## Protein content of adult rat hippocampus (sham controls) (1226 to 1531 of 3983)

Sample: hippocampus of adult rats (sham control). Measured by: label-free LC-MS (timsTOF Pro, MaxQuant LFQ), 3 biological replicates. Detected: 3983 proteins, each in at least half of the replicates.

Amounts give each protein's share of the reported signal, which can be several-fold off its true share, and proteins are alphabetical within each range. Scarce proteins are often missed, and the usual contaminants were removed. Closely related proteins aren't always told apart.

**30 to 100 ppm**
symbol,protein id,protein name
Acadvl,Q5M9H2,"Acyl-CoA dehydrogenase, very long chain"
Acyp1_predicted,A6JE20,Acylphosphatase
Adam23_predicted,A6IPG7,A disintegrin and metallopeptidase domain 23 (Predicted)
Adgrl1,A0A8I6AG63,Adhesion G protein-coupled receptor L1
Afg3l2,A0A8I5ZLF3,AFG3 like matrix AAA peptidase subunit 2
Ahnak,A0A0G2JUA5,AHNAK nucleoprotein
Aimp1,Q4G079,Aminoacyl tRNA synthetase complex-interacting multifunctional protein 1
Ak3,Q6P2A5,"GTP:AMP phosphotransferase AK3, mitochondrial"
Akap12,A6KIL0,"A kinase (PRKA) anchor protein (Gravin) 12, isoform CRA_b"
Akr1b10,Q6AY99,"Aldo-keto reductase family 1, member B8"
Akr7a2,A0A0G2K3V2,"Aldo-keto reductase family 7, member A2"
Anln,A0A8I6AE68,"Anillin, actin binding protein"
Apeh,B2GVB7,Acylamino-acid-releasing enzyme
Apoa1,A0A0G2JU23,Apolipoprotein A1
Aqp4,A6KLU9,"Aquaporin 4, isoform CRA_b"
Arhgap35,P81128,Rho GTPase-activating protein 35
Arrb1,P29066,Beta-arrestin-1
Astn1,A0A8I5ZN05,Astrotactin 1
Atox1,A6HEM9,ATX1 (Antioxidant protein 1) homolog 1 (Yeast)
Atp6ap1,A0A8I6ADV4,ATPase H+ transporting accessory protein 1
Atp6v1g1,B2GUV5,V-type proton ATPase subunit G
Bola2,D4A9P7,BolA family member 2
Brsk2,A0A8I6ABA6,BR serine/threonine kinase 2
Calb2,A6IZ54,Calretinin
Camk4,A6J2R5,"Calcium/calmodulin-dependent protein kinase IV, isoform CRA_a"
Cat,A6HNR6,Catalase
Cbx3,Q5RJK5,Chromobox 3
Cd200,P04218,OX-2 membrane glycoprotein
Cdh13,A0A8I5ZKP7,Cadherin 13
Cdk5,Q03114,Cyclin-dependent kinase 5
Cep170,D3ZET9,Centrosomal protein 170
Chgb,A0A8I6A6A1,Chromogranin B
Clint1,A0A0G2JW94,Clathrin interactor 1
Clk2,A0A8I6GC12,Secretory carrier-associated membrane protein
Cnbp1,A6IB26,"Cellular nucleic acid binding protein 1, isoform CRA_a"
Copa,A0A8I5ZUQ8,Coatomer subunit alpha
Copb1,A6I897,Coatomer subunit beta
Copb2,A0A8I6AA32,Coatomer subunit beta
Cops8,Q6P4Z9,COP9 signalosome complex subunit 8
Coro7,O35828,Coronin-7
Cp,A0A0G2K9I6,Ceruloplasmin
Crip2,A0A8I6A6Z5,Cysteine-rich protein 2
Crkl,Q5U2U2,Crk-like protein
Cse1l_predicted,A6JXI1,Exportin-2
Cspg5,Q9ERQ6,Chondroitin sulfate proteoglycan 5
Cul5,A0A8I6A7N3,Cullin 5
Cyb5,A6K5L9,"Cytochrome b-5, isoform CRA_b"
Cyb5r3,A0A8L2QWB9,NADH-cytochrome b5 reductase
Cyfip1,A0A0G2K472,Cytoplasmic FMR1-interacting protein
Dclk2,A0A8L2QQT4,Doublecortin-like kinase 2
Dctn4,Q498N3,Dynactin subunit 4
Ddost,Q641Y0,Dolichyl-diphosphooligosaccharide--protein glycosyltransferase 48 kDa subunit
Denr,D3ZU54,Density-regulated protein
Dst,A0A8I6AN06,Dystonin
Dtna,A0A8I5ZQM2,Dystrobrevin
Ech1,A0A8L2QF26,Enoyl-CoA hydratase 1
Echdc1,A6JUT5,"Enoyl Coenzyme A hydratase domain containing 1, isoform CRA_a"
Eif2s1,P68101,Eukaryotic translation initiation factor 2 subunit 1
Eif2s3,P81795,"Eukaryotic translation initiation factor 2 subunit 3, X-linked"
Eif3a,A0A8I6GJ08,Eukaryotic translation initiation factor 3 subunit A
Eif3c,B5DFC8,Eukaryotic translation initiation factor 3 subunit C
Eif3f,D4AC36,Eukaryotic translation initiation factor 3 subunit F
Eif3l,G3V7G9,Eukaryotic translation initiation factor 3 subunit L
Eif4a1,Q6P3V8,ATP-dependent RNA helicase
Eif5,A0A8I6A040,Eukaryotic translation initiation factor 5
Eipr1,Q5PPK9,EARP and GARP complex-interacting protein 1
Elmo2,A0A8I6G6K9,Engulfment and cell motility 2
Eml2,A0A8I6AQQ2,EMAP like 2
Enah,A0A8I6GMP8,"ENAH, actin regulator"
Endod1,D3ZIP8,Endonuclease domain containing 1
Epn2,Q505I9,Epsin 2
Erp44,F7FLN3,Endoplasmic reticulum resident protein 44
Etl4,A0A8I5YBN1,Enhancer trap locus 4
Exoc4,M0RBF8,Exocyst complex component Sec8
Exoc7,A6HKV7,Exocyst complex component 7
Fah,P25093,Fumarylacetoacetase
Farp1,F1LYQ8,"FERM, ARHGEF and pleckstrin domain-containing protein 1"
Fga,A1L114,Fibrinogen alpha chain
Fgb,A6J5V1,"Fibrinogen, B beta polypeptide, isoform CRA_b"
Fgg,A6J5U7,"Fibrinogen, gamma polypeptide, isoform CRA_a"
Fkbp8,Q3B7U9,Peptidyl-prolyl cis-trans isomerase FKBP8
Gabra1,A6HDL5,Gamma-aminobutyric acid receptor subunit alpha-1
Gad1,C9E895,"Glutamic acid decarboxylase 1, isoform CRA_a"
Gas7,A6HFI8,"Growth arrest specific 7, isoform CRA_b"
Gbe1,A6K4X8,"1,4-alpha-glucan branching enzyme"
Get3,G3V9T7,ATPase Get3
Glrx5_predicted,A6JES1,"Glutaredoxin 5 homolog (S. cerevisiae) (Predicted), isoform CRA_b"
GLTP,B0BNM9,Glycolipid transfer protein
Gmps,Q4V7C6,GMP synthase [glutamine-hydrolyzing]
Gnao1,A0A8I5ZT81,G protein subunit alpha o1
Gng12,G3V6P8,Guanine nucleotide-binding protein subunit gamma
Gng7,P43425,Guanine nucleotide-binding protein G(I)/G(S)/G(O) subunit gamma-7
Gnpda1,A0A8I6AB87,Glucosamine-6-phosphate isomerase
Gpc1,Q6P7Q2,Glypican 1
Gpc4,Q642B0,Glypican 4
Gps1,A0A0G2JT06,G protein pathway suppressor 1
Gpx1,P04041,Glutathione peroxidase 1
Gpx4,P36970,Phospholipid hydroperoxide glutathione peroxidase
Grpel1,A0A8I6AMG9,GrpE protein homolog
Gspt1,Q6AYD5,G1 to S phase transition 1
H2afy,A6KAP1,Core histone macro-H2A
H2az1-ps1,A0A8I6ASE8,Histone H2A
Hacd3,D4ABI7,Very-long-chain (3R)-3-hydroxyacyl-CoA dehydratase
Hars1,Q4QQV4,"Histidine--tRNA ligase, cytoplasmic"
Hba-a3,Q63910,Globin c1
Hgs,A6HLD6,Hepatocyte growth factor-regulated tyrosine kinase substrate
Hibch,A0A8I5ZL23,3-hydroxyisobutyryl-CoA hydrolase
Hint2_predicted,A6IJ43,"Histidine triad nucleotide binding protein 2 (Predicted), isoform CRA_a"
Hip2_predicted,A6JDD4,E2 ubiquitin-conjugating enzyme
Hmgcs1,A0A8I6AH54,Hydroxymethylglutaryl-CoA synthase
Homer3,A6KA67,"Homer homolog 3 (Drosophila), isoform CRA_b"
Hrmt1l2,A6JAU8,"Heterogeneous nuclear ribonucleoproteins methyltransferase-like 2 (S. cerevisiae), isoform CRA_c"
Hspa1b,A6KTP2,RCG38211
Iars1,A0A0G2JVL8,isoleucine--tRNA ligase
Ilf3,A0A0G2K4U6,Interleukin enhancer binding factor 3
Ipo7,D4AE96,Importin 7
Irgq,A0A8I5ZUT2,Immunity-related GTPase Q
Itgav,A0A0G2JVZ6,Integrin subunit alpha V
Itih3,A6KG20,"Inter-alpha trypsin inhibitor, heavy chain 3"
Jpt1,A0A8I6GM84,Jupiter microtubule associated homolog 1
Kars1,Q5XIM7,Lysine--tRNA ligase
Kcna2,A6HUS5,Potassium voltage-gated channel subfamily A member 2
Khdrbs1,A6ISL8,"KH domain containing, RNA binding, signal transduction associated 1"
Kif5b,Q2PQA9,Kinesin-1 heavy chain
Kpna3,Q56R18,Importin subunit alpha
Kyat3,Q58FK9,Kynurenine--oxoglutarate transaminase 3
Lars1,Q5PPJ6,leucine--tRNA ligase
Lgals1,A6HSN4,Galectin
Lgi3,D3ZN61,"Leucine-rich repeat LGI family, member 3"
Lin7a,M0R7K1,Protein lin-7 homolog
Lrpap1,Q99068,Alpha-2-macroglobulin receptor-associated protein
Lrrc47,F1LT49,Leucine rich repeat containing 47
Lrrn6a,A6J4R3,"Leucine rich repeat neuronal 6A, isoform CRA_b"
Mapk10,A0A0U1RRP0,Stress-activated protein kinase JNK
Mapk8ip3,E9PSK7,C-Jun-amino-terminal kinase-interacting protein 3
Marcksl1,Q9EPH2,MARCKS-related protein
Mark2,A0A0G2K6X6,non-specific serine/threonine protein kinase
Mccc2,A0A8I6G9M3,methylcrotonoyl-CoA carboxylase
Mob4,A0A8I6GC42,"MOB family member 4, phocein"
Mpi_mapped,A6J4W0,Mannose-6-phosphate isomerase
Mpp3,O88954,MAGUK p55 subfamily member 3
Mrpl12,A6HLD8,"Ribosomal protein, mitochondrial, L12"
Mthfd1l,B2GUZ3,formate--tetrahydrofolate ligase
Mtmr1,D3ZKK5,"Phosphatidylinositol-3,5-bisphosphate 3-phosphatase"
Mtx1,Q4KLN2,Mtx1 protein
Mtx2,Q5U1Z9,Metaxin 2
Mydgf,A0A8I5YC95,Myeloid-derived growth factor
Myh14,F1LNF0,Myosin heavy chain 14
Nadk2,Q1HCL7,"NAD kinase 2, mitochondrial"
Nap1l1,A0A8I6GEN3,Nucleosome assembly protein 1-like 1
Nceh1,B2GV54,Neutral cholesterol ester hydrolase 1
Nckipsd,D3ZWX4,NCK interacting protein with SH3 domain
Ncs1,P62168,Neuronal calcium sensor 1
Ndrg1,Q6JE36,Protein NDRG1
Ndufb11_predicted,A6JZT7,"NADH dehydrogenase [ubiquinone] 1 beta subcomplex subunit 11, mitochondrial"
Ndufb3,D4A4P3,NADH dehydrogenase [ubiquinone] 1 beta subcomplex subunit 3
Ndufb6_predicted,A6IIR1,NADH dehydrogenase [ubiquinone] 1 beta subcomplex subunit 6
Ndufv3l,A6JK00,"NADH dehydrogenase [ubiquinone] flavoprotein 3, mitochondrial"
Nid1,F1LM84,Nidogen 1
Nit1,A6JFY4,"Nitrilase 1, isoform CRA_a"
Nlgn2,Q62888,Neuroligin-2
Nln,A6I5E6,"Neurolysin (Metallopeptidase M3 family), isoform CRA_a"
Nucb1,A6JB42,"Nucleobindin 1, isoform CRA_b"
Ocrl,D3ZGS3,Inositol polyphosphate 5-phosphatase OCRL
Osbp,D4A9D8,Oxysterol-binding protein
Pacsin2,A6HT91,"Protein kinase C and casein kinase substrate in neurons 2, isoform CRA_b"
Padi2,P20717,Protein-arginine deiminase type-2
Pccb,A0A8I5ZYQ5,Propionyl-CoA carboxylase subunit beta
Pdap1,A0A8I6AQE8,PDGFA associated protein 1
Pdcd5,D4ADF5,Programmed cell death 5
Pdcd8,A6JMQ5,"Programmed cell death 8, isoform CRA_a"
Pde1b,A6KD12,Phosphodiesterase
Pdk2,Q64536,"[Pyruvate dehydrogenase (acetyl-transferring)] kinase isozyme 2, mitochondrial"
Pex2,A6IHR5,"Peroxin 2, isoform CRA_c"
Phactr1,P62024,Phosphatase and actin regulator 1
Picalm,A6I624,"Phosphatidylinositol binding clathrin assembly protein, isoform CRA_d"
Pip4k2a,Q9R0I8,Phosphatidylinositol 5-phosphate 4-kinase type-2 alpha
Pitpnm1,Q5U2N3,Membrane-associated phosphatidylinositol transfer protein 1
Pitpnm2_predicted,A6J110,"Phosphatidylinositol transfer protein, membrane-associated 2 (Predicted), isoform CRA_a"
Plaa,A6JRG5,"Phospholipase A2, activating protein, isoform CRA_b"
Pld3,Q5FVH2,5'-3' exonuclease PLD3
Plpbp,D3ZCA0,Pyridoxal phosphate homeostasis protein
Pnpo,A6HIH6,pyridoxal 5-phosphate synthase
Ppm1a,A6HC44,protein-serine/threonine phosphatase
Ppp1r1b,Q6J4I0,Protein phosphatase 1 regulatory subunit 1B
Prpf19,A6I070,Pre-mRNA-processing factor 19
Prpsap2,O08618,Phosphoribosyl pyrophosphate synthase-associated protein 2
Prrt1,Q6MG82,Proline-rich transmembrane protein 1
Psmb3,A0A8L2R7U6,Proteasome subunit beta
Psmb4,G3V8U9,Proteasome subunit beta type-4
Psmb7,Q9JHW0,Proteasome subunit beta type-7
Psmd7,D4AEH3,"Proteasome 26S subunit, non-ATPase 7"
Pspc1,A0A8I6ATP2,Paraspeckle component 1
Ptbp2,A6HVC5,"Polypyrimidine tract binding protein 2, isoform CRA_b"
Ptgr2,A0A8L2QSN3,Prostaglandin reductase 2
Puf60,A0A8L2Q6G3,Poly(U)-binding-splicing factor PUF60
Rab4b,A6J9B4,Ras-related protein Rab-4
Rab5b,A0A8I6AII6,"RAB5B, member RAS oncogene family"
Rab6b,A0A0G2JT78,"RAB6B, member RAS oncogene family"
Rabep1,O35550,Rab GTPase-binding effector protein 1
Rabgap1,D3ZX42,RAB GTPase activating protein 1
Ralb,P36860,Ras-related protein Ral-B
Ralgapb,A0A0G2K0K8,Ral GTPase activating protein non-catalytic subunit beta
Rars1,P40329,"Arginine--tRNA ligase, cytoplasmic"
Rasgrf2,A0A8I6AL55,RAS protein-specific guanine nucleotide-releasing factor 2
rCG_20813,A6JEJ6,NADH dehydrogenase [ubiquinone] 1 beta subcomplex subunit 1
rCG_24674,A6JBT9,"RCG24674, isoform CRA_f"
rCG_25062,A6I4B9,"RCG25062, isoform CRA_a"
rCG_26771,A6HNS6,"RCG26771, isoform CRA_b"
rCG_28547,A6HVE0,Calponin
rCG_31169,A6ITM7,Multifunctional fusion protein
rCG_33798,A6HF51,"RCG33798, isoform CRA_a"
rCG_35703,A6IKS1,"RCG35703, isoform CRA_a"
rCG_36231,A6IQC0,"RCG36231, isoform CRA_b"
rCG_37275,A6KI03,"RCG37275, isoform CRA_b"
rCG_40707,A6I8G0,Small ribosomal subunit protein uS8
rCG_41019,A6K223,Metabotropic glutamate receptor 3
rCG_44686,A6I5A6,"RCG44686, isoform CRA_a"
rCG_45635,A6JTU7,"RCG45635, isoform CRA_c"
rCG_46686,A6IXC8,"RCG46686, isoform CRA_a"
rCG_47413,A6HZV1,Guanine nucleotide-binding protein subunit gamma
rCG_51595,A6IYT2,Nuclear transport factor 2
rCG_54396,A6JAX1,Small ribosomal subunit protein uS17
rCG_56325,A6IB44,RuvB-like helicase
rCG_56483,A6IAC2,S-adenosylmethionine synthase
rCG_56815,A6KS32,NADH dehydrogenase [ubiquinone] 1 alpha subcomplex subunit 3
rCG_58303,A6J567,"RCG58303, isoform CRA_a"
rCG_59785,A6HQU9,"Methionine--tRNA ligase, cytoplasmic"
rCG_64140,A6JEG7,thioredoxin-dependent peroxiredoxin
Rdx,A0A8I5ZR70,Radixin
RGD1305031,A6JP73,Similar to RIKEN cDNA 1110059P08
RGD1309471,A6HZW2,UBX domain-containing protein 1
Rpl10a,A0A8I6AEM1,Ribosomal protein
Rpl5,A6KPH3,Large ribosomal subunit protein uL18
Rps5,F7FP79,"Ribosomal protein S5, isoform CRA_b"
Rps8,B2RYR8,40S ribosomal protein S8
Ruvbl2,Q4QQS4,RuvB-like helicase
Sar1a,Q6AY18,"Secretion associated, Ras related GTPase 1A"
Sccpdh,Q6AY30,Saccharopine dehydrogenase-like oxidoreductase
Sec24c,A0A0G2JZF0,"SEC24 homolog C, COPII coat complex component"
Selenbp1,A6K2T3,Methanethiol oxidase
Setd7,D4ADE5,Histone-lysine N-methyltransferase SETD7
Sh3bgrl2,A0A0G2K8I0,SH3 domain-binding glutamic acid-rich-like protein
Sh3gl3,A6JCJ2,"SH3-domain GRB2-like 3, isoform CRA_b"
Shroom2,A0A8I6GJZ2,Shroom family member 2
Slc1a4,F7F9N4,Amino acid transporter
Slc2a1,A0A0G2K2S2,"Solute carrier family 2, facilitated glucose transporter member 1"
Slc2a3,A6ILF8,"Solute carrier family 2, facilitated glucose transporter member 3"
Slk,G3V7I8,non-specific serine/threonine protein kinase
Smap1,A0A8I6AHW7,Small ArfGAP 1
Snph,B5DF41,Syntaphilin
Snx1,A6J5H5,Sorting nexin-1
Snx12,D4A719,Uncharacterized protein
Snx2,B2RYP4,Sorting nexin-2
Snx27,A6K2S3,"Sorting nexin family member 27, isoform CRA_b"
Sorbs1,F1M820,Sorbin and SH3 domain containing 1
Sort1,O54861,Sortilin
Sparcl1,Q6P7A8,SPARC-like protein 1
Src,Q9WUD9,Proto-oncogene tyrosine-protein kinase Src
Srr,A0A8L2R439,L-serine ammonia-lyase
Stam,B5DF55,Signal transducing adaptor molecule
Stk39,O88506,STE20/SPS1-related proline-alanine-rich protein kinase
Stmn2,A6IH74,Stathmin
Stoml2,Q4FZT0,"Stomatin-like protein 2, mitochondrial"
Strn4,F1M6V8,Striatin 4
Stub1,A6HD62,E3 ubiquitin-protein ligase CHIP
Stum,D4A4F9,"Stum, mechanosensory transduction mediator homolog"
Stx7,A6JUL2,"Syntaxin 7, isoform CRA_b"
Stxbp5l_predicted,A6IR95,Syntaxin binding protein 5-like (Predicted)
Sumo2,F1M2K3,Jupiter microtubule associated homolog 1
Syn3,A6IFC2,"Synapsin III, isoform CRA_a"
Synpr,A6K082,"Synaptoporin, isoform CRA_c"
Syt7,A0A8L2QJI4,Synaptotagmin 7
Tagln,A0A0G2JWK7,Transgelin
Tbc1d10b,D3ZSY8,"TBC1 domain family, member 10b"
Tbca,A0A8I6GCC1,Tubulin-specific chaperone A
Tecr,A0A8I6AVZ3,very-long-chain enoyl-CoA reductase
Tfg,Q6AYR1,"RCG52996, isoform CRA_a"
Them4,A6K2P9,"Thioesterase superfamily member 4, isoform CRA_b"
Timm8a,A6IVF6,Mitochondrial import inner membrane translocase subunit
Tiprl,A2VCX1,TIP41-like protein
Tnks1bp1,D3ZF26,Tankyrase 1 binding protein 1
Tomm22,A0A8I5ZQA0,Mitochondrial import receptor subunit TOM22 homolog
Tpd52l2,A6KM07,"Tumor protein D52-like 2, isoform CRA_b"
Tpm4,A6K9Q7,Tropomyosin 4
Tpr,F1MA98,Nucleoprotein TPR
Trio,A0A8I5XUX3,non-specific serine/threonine protein kinase
Ttr,A6J2G2,Transthyretin
Tuba8,A0A8I5ZN97,Tubulin alpha chain
Txndc17,B0K010,Thioredoxin domain-containing protein 17
Txnl2,A6HX85,"Thioredoxin-like 2, isoform CRA_b"
Txnrd1,O89049,"Thioredoxin reductase 1, cytoplasmic"
Tyki_predicted,A6HB00,Thymidylate kinase family LPS-inducible member (Predicted)
Ube2d3,A6HVX6,"Ubiquitin-conjugating enzyme E2D 3 (UBC4/5 homolog, yeast), isoform CRA_a"
Ube2v1,D3ZFY8,Ubiquitin conjugating enzyme E2 V1
Uggt1,A0A8I5ZR75,UDP-glucose glycoprotein glucosyltransferase 1
Usp7,A0A8I6AP58,Ubiquitin carboxyl-terminal hydrolase 7
Vamp1,A6ILS9,"Vesicle-associated membrane protein 1, isoform CRA_a"
Vcpip1,A6JFG0,ubiquitinyl hydrolase 1
Vps45,O08700,Vacuolar protein sorting-associated protein 45
Vps52,A0A8I6G757,Vacuolar protein sorting-associated protein 52 homolog
Wasl,O08816,Actin nucleation-promoting factor WASL
Wdr13_predicted,A6KP51,"WD repeat domain 13 (Predicted), isoform CRA_a"
Wdr44,A0A0G2JX77,WD repeat-containing protein 44
Wdr61,A6J4M6,WD repeat domain 61
Xpo1,A0A8I6AT26,Exportin 1